DHX37 – Probable ATP-dependent RNA helicase DHX37 in Homo sapiens (entries 1 to 278 of 556)

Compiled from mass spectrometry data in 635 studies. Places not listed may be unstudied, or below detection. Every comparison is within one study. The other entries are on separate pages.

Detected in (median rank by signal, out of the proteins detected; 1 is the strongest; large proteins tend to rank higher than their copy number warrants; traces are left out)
* Flp-In 293 cells | no. 180 of 7700 (1 study)
* HEK293 Flp-In cells | no. 420 of 8400 (1 study)
* A375R cells | no. 380 of 5600 (1 study)
* fibroblasts (Homo sapiens with Human betaherpesvirus 5) | no. 510 of 6900 (1 study)
* D283 Med cells | no. 800 of 9600 (1 study)
* OCI-Ly1 cells | no. 920 of 7900 (1 study)
* MEL202 R625G-DEG cells | no. 940 of 7900 (1 study)
* Flp-In T-REx 293 cells | no. 980 of 8300 (1 study)
* bone marrow mesenchymal stem cells | no. 1100 of 7100 (1 study)
* KM12L4a cells | no. 1000 of 5600 (1 study)
* giant cell tumor of bone cells | no. 1100 of 7000 (1 study)
* A549 cells (Homo sapiens with Simian adenovirus Y25 with Severe acute respiratory syndrome coronavirus 2) | no. 1100 of 6400 (1 study)
* SNU-C5 cells (Homo sapiens with Escherichia coli) | no. 1400 of 9100 (1 study)
* MelJuSo cells | no. 1200 of 6700 (1 study)
* A549 cells (Homo sapiens with Human adenovirus C serotype 5) | no. 1100 of 5600 (1 study)
* KYSE-270 cells | no. 1400 of 8300 (1 study)
* RC-K8 cells | no. 1400 of 7800 (1 study)
* SK-MEL-28 cells | no. 1600 of 11000 (1 study)
* K029A cells | no. 1300 of 6600 (1 study)
* NALM-6 cells | no. 1400 of 8100 (1 study)
* Burkitt lymphoma tumor | no. 1100 of 4900 (1 study)
* NCI-H929 cells | no. 1500 of 8500 (1 study)
* osteosarcoma cells | no. 1300 of 7100 (1 study)
* SNU-C5 cells | no. 1400 of 8000 (1 study)
* Huh7 xenograft tumor (Homo sapiens with Mus musculus) | no. 1100 of 4400 (1 study)
* cancer cell lines | no. 1300 of 6900 (2 studies, 980 to 1700)
* JJN-3 cells | no. 1500 of 8400 (1 study)
* KM12 cells | no. 1200 of 5500 (2 studies, 1000 to 1400)
* T2 cells | no. 1200 of 4700 (1 study)
* 293T cells | no. 1500 of 7600 (1 study)
* low-grade serous ovarian cancer cells | no. 1000 of 3400 (1 study)
* NCI-H1568 cells | no. 1500 of 7200 (1 study)
* 293T cells (Homo sapiens with Severe acute respiratory syndrome coronavirus 2) | no. 1500 of 7600 (1 study)
* MD55A3 cells | no. 1500 of 7700 (1 study)
* A673 cells | no. 1400 of 5900 (2 studies)
* embryonic stem cells | no. 1600 of 7100 (6 studies, 980 to 3800)
* TEX cells | no. 1500 of 6800 (1 study)
* OVCAR-8 cells | no. 1500 of 6300 (2 studies, 950 to 2000)
* osteoblasts | no. 1600 of 7100 (1 study)
* embryoid bodies | no. 1700 of 7200 (1 study)
* Huh7 cells (Homo sapiens with MERS coronavirus) | no. 1700 of 6900 (1 study)
* LS180 cells | no. 2100 of 11000 (1 study)
* HL-60 cells | no. 1500 of 5500 (4 studies, 810 to 2300)
* SUM159PT cells | no. 1600 of 5600 (5 studies, 1400 to 3300)
* HD-MB03 cells | no. 1400 of 4300 (2 studies, 1300 to 1500)
* HT-1080 cells | no. 2000 of 8200 (3 studies, 1700 to 2800)
* trophectoderm-like cells | no. 2000 of 8600 (1 study)
* CHME3 cells | no. 1400 of 3800 (1 study)
* A549 cells (Homo sapiens with Influenza A virus) | no. 1900 of 7100 (4 studies, 1100 to 2600)
* iPSC-derived midbrain progenitor cells | no. 1800 of 6700 (1 study)
* A549 cells | no. 1800 of 6400 (25 studies, middle half 1600 to 2400)
* OV231 cells | no. 1900 of 7200 (1 study)
* HT-29 cells | no. 2000 of 7500 (5 studies, 1300 to 4100)
* pancreatic cancer cells | no. 1800 of 6300 (3 studies, 900 to 3000)
* KBM-7 cells | no. 2000 of 7500 (1 study)
* fibroblasts | no. 2000 of 7300 (3 studies, 1000 to 2900)
* induced pluripotent stem cells | no. 2000 of 7500 (16 studies, middle half 1600 to 2400)
* A-498 cells | no. 2000 of 7400 (1 study)
* stem cell-derived cerebral organoids | no. 1700 of 5600 (1 study)
* NCI-H23 cells | no. 1700 of 5400 (2 studies, 1500 to 1900)
* T-REx-293 cells | no. 2000 of 7100 (2 studies, 1500 to 2400)
* cultured cancer cells | no. 2100 of 8300 (1 study)
* TIG-3 cells | no. 1900 of 6700 (1 study)
* SNU-423 cells | no. 1900 of 6600 (1 study)
* HCT116 cells | no. 1800 of 6000 (24 studies, middle half 1600 to 2300)
* ovarian clear cell carcinoma cells | no. 1900 of 6100 (1 study)
* HAP1 cells | no. 2000 of 7100 (9 studies, middle half 1400 to 2500)
* HEK293T cells (Homo sapiens with Severe acute respiratory syndrome coronavirus 2) | no. 1700 of 5200 (1 study)
* cervical squamous cell carcinoma cells | no. 1900 of 6300 (1 study)
* Huh7 cells (Homo sapiens with Severe acute respiratory syndrome coronavirus 2) | no. 1900 of 5900 (2 studies, 1400 to 2400)
* RKO cells | no. 2100 of 7000 (5 studies, 1400 to 2400)
* N/TERT-1 keratinocytes | no. 2000 of 6900 (1 study)
* EA.hy926 cells | no. 2200 of 7900 (2 studies, 1900 to 2600)
* K562 cells | no. 2000 of 6200 (19 studies, middle half 1700 to 3000)
* hESC-derived organoids | no. 2100 of 7200 (1 study)
* 1321N1 cells | no. 2600 of 11000 (1 study)
* SU.86.86 cells | no. 2200 of 7900 (1 study)
* SK-N-BE(2) cells (Homo sapiens with Human alphaherpesvirus 3) | no. 1900 of 5600 (1 study)
* HaCaT cells (Homo sapiens with Human alphaherpesvirus 1) | no. 1900 of 5800 (1 study)
* BLM cells | no. 2200 of 7700 (1 study)
* T-ALL cells | no. 2200 of 7500 (1 study)
* CHP-212 cells | no. 1100 of 1900 (1 study)
* KM12C cells | no. 2100 of 6800 (1 study)
* JeKo-1 cells | no. 1900 of 5500 (1 study)
* MDA-MB-231-LM2 cells | no. 1900 of 5600 (1 study)
* MIA PaCa-2 cells | no. 2100 of 6500 (6 studies, 1600 to 3600)
* A375 cells | no. 2100 of 6100 (11 studies, middle half 1900 to 2800)
* patient-derived tumoroids | no. 2200 of 6600 (1 study)
* Kasumi-1 cells | no. 2000 of 5200 (2 studies, 1400 to 2600)
* OPM-2 cells | no. 2400 of 8100 (1 study)
* A549 cells (Homo sapiens with Influenza B virus) | no. 2000 of 5300 (1 study)
* OCI-AML2 cells | no. 2000 of 5200 (2 studies, 1300 to 2700)
* liver sinusoidal endothelial cells | no. 2300 of 6800 (1 study)
* cultured breast cell line | no. 2300 of 6900 (1 study)
* HEK293T cells | no. 2100 of 5600 (38 studies, middle half 1700 to 2600)
* brain endothelial cells | no. 2600 of 8500 (1 study)
* LUHMES cells | no. 1900 of 4700 (2 studies, 1700 to 2100)
* Huh7 cells | no. 2400 of 7400 (9 studies, middle half 2200 to 2600)
* skin fibroblasts | no. 2100 of 5700 (3 studies, 2000 to 4300)
* HEK293 cells | no. 2300 of 6900 (35 studies, middle half 2000 to 2800)
* SCC13 cells | no. 1900 of 4400 (1 study)
* GP2d cells | no. 2200 of 6200 (1 study)
* tumor pericytes | no. 2100 of 5600 (1 study)
* A549-hACE2 cells | no. 2300 of 6700 (1 study)
* iPSC-derived neurons | no. 2600 of 8100 (3 studies, 2000 to 5700)
* PSN1 cells | no. 2700 of 8900 (1 study)
* HMC3 cells | no. 2600 of 8100 (2 studies, 2000 to 3200)
* SIG-M5 cells | no. 2200 of 5800 (1 study)
* UM-UC-3 cells | no. 1900 of 4100 (2 studies, 1700 to 2000)
* ML-2 cells | no. 2200 of 5800 (1 study)
* A549-hACE2 cells (Homo sapiens with Severe acute respiratory syndrome coronavirus 2) | no. 2400 of 6700 (1 study)
* RMG-1 cells | no. 1500 of 2500 (1 study)
* PLB-985 cells | no. 2200 of 5900 (1 study)
* SD-1 cells | no. 2200 of 5700 (1 study)
* bladder cancer cell lines | no. 2000 of 4900 (1 study)
* Huh7 cells (Homo sapiens with SARS coronavirus) | no. 2300 of 6500 (1 study)
* Ramos cells | no. 2200 of 5500 (4 studies, 1400 to 2500)
* HMy2.C1R cells | no. 2600 of 7700 (1 study)
* MCF10A cells | no. 2500 of 7200 (5 studies, 1600 to 4100)
* THP-1 cells | no. 2300 of 6000 (11 studies, middle half 2000 to 2800)
* gastric cancer cell lines | no. 2600 of 7500 (1 study)
* Calu-3 cells | no. 2600 of 7400 (2 studies, 2000 to 3100)
* A431 cells | no. 2600 of 8000 (2 studies, 2400 to 2900)
* U2OS cells | no. 2400 of 6700 (11 studies, middle half 2000 to 3300)
* pluripotent stem cells | no. 2300 of 5600 (1 study)
* A549-ACE2 cells (Homo sapiens with Severe acute respiratory syndrome coronavirus 2) | no. 2300 of 5700 (3 studies, 1500 to 2900)
* A549-ACE2 cells | no. 2300 of 5700 (3 studies, 1400 to 2700)
* colon cancer cells | no. 2400 of 6100 (1 study)
* dermal microvascular endothelial cells | no. 2500 of 6700 (2 studies, 2100 to 2900)
* AMO-1 cells | no. 2200 of 5300 (1 study)
* GAMG cells | no. 2500 of 7000 (2 studies, 2400 to 2700)
* kidney endothelial cells | no. 2800 of 8500 (1 study)
* Ewing sarcoma cells | no. 2600 of 7300 (1 study)
* MOLT-4 cells | no. 2300 of 5600 (2 studies, 1700 to 2800)
* iPSC-derived cardiomyocytes | no. 2800 of 8600 (2 studies, 2400 to 3300)
* naive pluripotent stem cells | no. 2000 of 4300 (1 study)
* HepG2 cells | no. 2600 of 7000 (16 studies, middle half 2400 to 3000)
* cancer-associated fibroblasts | no. 2500 of 6400 (1 study)
* Caco-2 cells | no. 2600 of 6800 (3 studies, 2200 to 3100)
* SK-BR-3 cells | no. 2300 of 5700 (2 studies, 2200 to 2500)
* SF188 cells | no. 1600 of 2800 (1 study)
* KM12SM cells | no. 2600 of 6700 (1 study)
* SW480 cells | no. 2700 of 7400 (6 studies, 2100 to 4100)
* ARPE-19 cells | no. 2900 of 8300 (1 study)
* aortic endothelial cells | no. 2900 of 8600 (1 study)
* A549 cells (Homo sapiens with Severe acute respiratory syndrome coronavirus 2) | no. 2100 of 4500 (3 studies, 1900 to 2800)
* CD4+ T cells | no. 2800 of 7700 (2 studies, 1400 to 4200)
* T47D cells | no. 2500 of 6200 (2 studies, 2200 to 2800)
* T24 cells | no. 2800 of 7700 (2 studies, 1000 to 4600)
* THP-1 macrophages (Homo sapiens with Vaccinia virus) | no. 2700 of 7200 (1 study)
* lymphoma cell lines | no. 3100 of 9100 (1 study)
* Calu-3 cells (Homo sapiens with Severe acute respiratory syndrome coronavirus 2) | no. 2800 of 7400 (3 studies, 2500 to 3100)
* VL-17A cells | no. 2500 of 6100 (1 study)
* lung endothelial cells | no. 3000 of 8500 (1 study)
* iPS cells | no. 2700 of 7100 (2 studies, 2600 to 2900)
* SH-SY5Y cells | no. 2800 of 7500 (11 studies, middle half 2400 to 3500)
* RD cells | no. 2800 of 7700 (2 studies, 2000 to 3600)
* LNCaP cells | no. 2600 of 6300 (5 studies, 2200 to 4300)
* MV4-11 cells | no. 2600 of 6300 (6 studies, 1700 to 3800)
* BE(2)-C cells | no. 2400 of 5400 (2 studies)
* EBC-1 cells | no. 2700 of 7100 (1 study)
* H1299 cells | no. 2800 of 7500 (2 studies, 2600 to 3100)
* U-87 MG cells | no. 2900 of 7900 (2 studies, 2600 to 3200)
* bone marrow stromal stem cells | no. 2000 of 3700 (1 study)
* SKOV3-IP1 cells | no. 2600 of 6300 (1 study)
* Hep3B2.1-7 cells | no. 2700 of 6600 (1 study)
* colorectal cancer organoids | no. 2600 of 6300 (2 studies, 2300 to 3000)
* Jurkat cells | no. 2700 of 6700 (12 studies, middle half 2200 to 3000)
* foreskin fibroblasts | no. 2800 of 7200 (1 study)
* ChiPS4 cells | no. 2100 of 3900 (1 study)
* SW1463 cells | no. 3100 of 8600 (1 study)
* LP-1 cells | no. 3000 of 8100 (1 study)
* iPSC-derived cardiac cells | no. 2800 of 6800 (1 study)
* fibroblasts (Homo sapiens with Murine respirovirus) | no. 2900 of 7300 (1 study)
* HFFF-TERT fibroblasts (Homo sapiens with human cytomegalovirus) | no. 2600 of 5800 (1 study)
* monocytes | no. 2100 of 3900 (1 study)
* OCI-AML5 cells | no. 2600 of 5900 (1 study)
* MOLM-13 cells | no. 2300 of 4800 (4 studies, 1200 to 3600)
* LNCaP AI cells | no. 2800 of 6700 (1 study)
* LS174T cells | no. 2600 of 6000 (1 study)
* mesenchymal stem cells | no. 2800 of 6900 (2 studies, 2400 to 3300)
* U1 cells (Homo sapiens with Human immunodeficiency virus 1) | no. 2700 of 6400 (1 study)
* NT2-D1 cells | no. 2400 of 4800 (1 study)
* KG-1 cells | no. 2700 of 6000 (1 study)
* SK-MEL-147 cells | no. 3100 of 8000 (1 study)
* retinal pigment epithelium | no. 2900 of 7100 (1 study)
* RS4;11 cells | no. 2600 of 5800 (1 study)
* MCF-7 cells | no. 2800 of 6400 (19 studies, middle half 1800 to 3100)
* SK-MEL-2 cells | no. 2800 of 6600 (1 study)
* MM.1S cells | no. 2600 of 5900 (5 studies, 2200 to 3800)
* NCI-H1975 cells | no. 3100 of 7900 (1 study)
* Merkel cell carcinoma xenograft tumor (Homo sapiens with Mus musculus) | no. 3600 of 11000 (1 study)
* PEO1 cells | no. 2800 of 6300 (1 study)
* DAOY cells | no. 2900 of 7000 (1 study)
* HUVEC | no. 3000 of 7500 (4 studies, 2900 to 4700)
* HepAD38 cells | no. 2300 of 4400 (1 study)
* Ishikawa cells | no. 2900 of 6800 (1 study)
* PANC-1 cells | no. 3000 of 7200 (4 studies, 1300 to 3700)
* BT-20 cells | no. 3200 of 8100 (1 study)
* H460 cells | no. 2400 of 4800 (2 studies, 1900 to 3000)
* breast tumor | no. 2400 of 4600 (1 study)
* HaCaT cells | no. 3200 of 8400 (3 studies, 1900 to 4000)
* OV81.2 cells | no. 3000 of 7200 (1 study)
* UT-7 cells | no. 2700 of 5900 (1 study)
* ME-1 cells | no. 2700 of 5800 (1 study)
* AsPC-1 cells | no. 2900 of 6700 (1 study)
* A2780 cells | no. 3100 of 7300 (3 studies, 2300 to 3900)
* U937 cells | no. 2700 of 5800 (5 studies, 1800 to 3000)
* neural stem cells | no. 3300 of 8400 (2 studies, 2800 to 3700)
* OMM2.3 cells | no. 2100 of 3300 (1 study)
* renal proximal tubular epithelial cells | no. 3100 of 7500 (1 study)
* vertebra bone marrow | no. 2600 of 5400 (1 study)
* MDA-MB-231 cells | no. 2800 of 6200 (14 studies, middle half 2600 to 3500)
* liver endothelial cells | no. 3300 of 8400 (1 study)
* T cells | no. 2500 of 4700 (2 studies, 1400 to 3500)
* MDA-MB-468 cells | no. 2900 of 6700 (3 studies, 2200 to 3500)
* LS1034 cells | no. 3200 of 7900 (1 study)
* renal proximal tubular epithelial cells (Homo sapiens with BK polyomavirus) | no. 3100 of 7500 (1 study)
* NBL-S cells | no. 2300 of 3900 (1 study)
* 1BR3-hTERT cells | no. 3100 of 7400 (1 study)
* colon organoids | no. 2700 of 5400 (2 studies, 2100 to 3300)
* KCNR cells | no. 3400 of 8700 (1 study)
* JHOC-5 cells | no. 3000 of 6900 (2 studies, 2900 to 3200)
* AC16 cells | no. 3000 of 6500 (2 studies, 2400 to 3500)
* MO3.13 cells | no. 2100 of 3200 (1 study)
* NB4 cells | no. 2900 of 6000 (1 study)
* SK-N-SH cells (Homo sapiens with Severe acute respiratory syndrome coronavirus 2) | no. 2500 of 4600 (1 study)
* A549-ACE2 cells (Homo sapiens with Severe acute respiratory syndrome-related coronavirus) | no. 2800 of 5700 (1 study)
* 22Rv1 cells | no. 2800 of 5500 (4 studies, 1800 to 3600)
* OVCAR-3 cells | no. 3500 of 8700 (2 studies, 2800 to 4200)
* OECM-1 cells | no. 3000 of 6700 (1 study)
* HCCLM3 cells | no. 2800 of 5800 (1 study)
* 451Lu cells | no. 2400 of 4000 (1 study)
* HFFF-TERT fibroblasts (Homo sapiens with Human betaherpesvirus 5) | no. 3100 of 7000 (2 studies, 2200 to 4000)
* HFFF2 cells (Homo sapiens with Human betaherpesvirus 5) | no. 3100 of 6800 (1 study)
* melanoma cells | no. 3200 of 7400 (1 study)
* cardiac endothelial cells | no. 3400 of 8400 (1 study)
* LM2 cells | no. 3200 of 7400 (1 study)
* NLF cells | no. 2300 of 3600 (1 study)
* SW1990 cells | no. 3200 of 7000 (1 study)
* IMR-90 cells | no. 3300 of 7500 (1 study)
* blood outgrowth endothelial cells | no. 3500 of 8300 (1 study)
* SKM-1 cells | no. 2900 of 6000 (1 study)
* CD34+ hematopoietic stem/progenitor cells | no. 3200 of 7000 (1 study)
* Caco-2 cells (Homo sapiens with Severe acute respiratory syndrome coronavirus 2) | no. 2800 of 5200 (3 studies, 2500 to 3000)
* NCI-H660 cells | no. 3700 of 9500 (1 study)
* SK-N-BE(2) cells | no. 3100 of 6600 (2 studies, 1800 to 4400)
* RH36 cells | no. 2500 of 4300 (1 study)
* QBI-293 cells | no. 3200 of 7000 (1 study)
* WM239A cells | no. 3300 of 7200 (1 study)
* iPSC-derived neural cells | no. 3500 of 8300 (1 study)
* DU145 cells | no. 3000 of 6200 (2 studies, 3000 to 3100)
* keratinocytes | no. 2500 of 4300 (1 study)
* PC-3 cells | no. 3200 of 7000 (6 studies, 2100 to 4300)
* acute myeloid leukemia cells | no. 2600 of 4300 (1 study)
* SW620 cells | no. 3200 of 6800 (3 studies, 2400 to 3700)
* neural progenitor cells | no. 3300 of 7300 (3 studies, 920 to 3600)
* OCI-AML3 cells | no. 2800 of 5200 (2 studies, 2400 to 3200)
* OE33 cells | no. 2900 of 5500 (1 study)
* BT-549 cells | no. 3400 of 7200 (2 studies, 3000 to 3800)
* kidney tubular epithelial cells | no. 3800 of 9200 (1 study)
* metastatic pancreatic ductal adenocarcinoma tumor | no. 3300 of 7000 (1 study)
* fibroblasts (Homo sapiens with human cytomegalovirus) | no. 3200 of 6600 (1 study)
* germinal vesicle oocytes | no. 3100 of 6000 (1 study)
* KMS-34 cells | no. 2700 of 4700 (1 study)
* AGS cells | no. 3200 of 6400 (2 studies, 3100 to 3300)
* RPMI-8226 cells | no. 3200 of 6200 (2 studies, 3100 to 3300)
* 2-cell embryo | no. 3100 of 6100 (1 study)
* SEM cells | no. 3600 of 8100 (1 study)
* PL-21 cells | no. 3100 of 5700 (1 study)
* AML cells | no. 3100 of 5800 (4 studies, 890 to 3800)
* peripheral blood AML blasts | no. 3000 of 5500 (1 study)
* skin tumor | no. 3300 of 6500 (1 study)
* peripheral blood leukemia cells | no. 3100 of 5600 (3 studies, 2800 to 3300)
* EOL-1 cells | no. 3100 of 5900 (1 study)
* HFF-1 cells (Homo sapiens with Human betaherpesvirus 5) | no. 2900 of 5100 (1 study)
* medulloblastoma | no. 3700 of 8200 (1 study)
* HBEC3-KT cells | no. 2800 of 4600 (1 study)